Saccharomyces cerevisiae TRS23 (Trafficking protein particle complex subunit 23)

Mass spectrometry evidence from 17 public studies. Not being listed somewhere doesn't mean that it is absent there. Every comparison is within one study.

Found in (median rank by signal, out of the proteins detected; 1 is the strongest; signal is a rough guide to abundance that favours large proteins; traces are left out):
cultured cells	#2300 of 4000 (15 studies, middle half 2100 to 2600)

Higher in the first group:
8 mM DTT (2 h) vs untreated [whole-cell homogenate of Saccharomyces cerevisiae (strain SSY122) cells grown in SCD medium]: 1.7x (n=3)

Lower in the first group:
oleate vs glucose as carbon source [whole cells of Saccharomyces cerevisiae strain BY4741]: 1.6x (n=4)

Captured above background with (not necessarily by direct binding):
Mcm4-GFP pull-down vs untagged control, both untreated [GFP-trap pull-downs from Saccharomyces cerevisiae W303 cells]: quantified only in Mcm4-GFP, untreated (n=4)